**COX5A (Cytochrome c oxidase subunit 5A, mitochondrial), Canis lupus**

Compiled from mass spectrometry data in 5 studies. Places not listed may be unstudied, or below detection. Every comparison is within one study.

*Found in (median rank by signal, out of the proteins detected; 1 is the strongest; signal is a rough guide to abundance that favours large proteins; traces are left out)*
SI-6 cells (Canis lupus familiaris with Influenza A virus): no. 210 of 1300 (1 study)
MDCK cells (Canis lupus familiaris with Influenza A virus): no. 220 of 1300 (1 study)
mammary tumor: no. 350 of 2000 (1 study)
endothelial colony-forming cells: no. 870 of 7200 (1 study)

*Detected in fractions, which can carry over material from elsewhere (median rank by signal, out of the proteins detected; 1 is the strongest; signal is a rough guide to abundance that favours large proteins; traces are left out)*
cecum, mucus: no. 83 of 2700 (1 study)
distal colon, mucus: no. 110 of 3600 (1 study)
duodenum, mucus: no. 150 of 3300 (1 study)
proximal colon, mucus: no. 160 of 3200 (1 study)
ileum, mucus: no. 210 of 3100 (1 study)
jejunum, mucus: no. 220 of 3500 (1 study)

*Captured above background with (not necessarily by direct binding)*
anti-GFP pull-downs from MDCK-C7 cells expressing tagged human claudins or GFP; claudin 10b pull-down vs GFP alone: 2.5-fold (n=4)
anti-GFP pull-downs from MDCK-C7 cells expressing tagged human claudins or GFP; claudin 15 pull-down vs GFP alone: 3.2-fold (n=4)